Mmp19 – Matrix metallopeptidase 19, Rattus norvegicus

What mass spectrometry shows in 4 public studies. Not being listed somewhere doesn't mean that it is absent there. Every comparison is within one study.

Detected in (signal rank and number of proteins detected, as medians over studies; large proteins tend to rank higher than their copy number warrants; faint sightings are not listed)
- bone marrow mesenchymal stromal cells | no. 4600 of 7300 (1 study)

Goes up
- 7-day myotubes vs undifferentiated myoblasts, in membrane-enriched fraction of rat L6 myoblast cell line differentiated into myotubes: 1.3-fold (n=3)
- 3 h after oleic acid vs before treatment, in lung tissue of rats: 1.9-fold (n=3)
- 6 h after oleic acid vs before treatment, in lung tissue of rats: 2.5-fold (n=3)
- 24 h after oleic acid vs before treatment, in lung tissue of rats: 1.5-fold (n=3)
- 3D spheroid culture vs 2D monolayer culture, in primary cells from DMBA-induced mammary tumours of female Wistar rats, expanded in culture: 3.8-fold (n=5)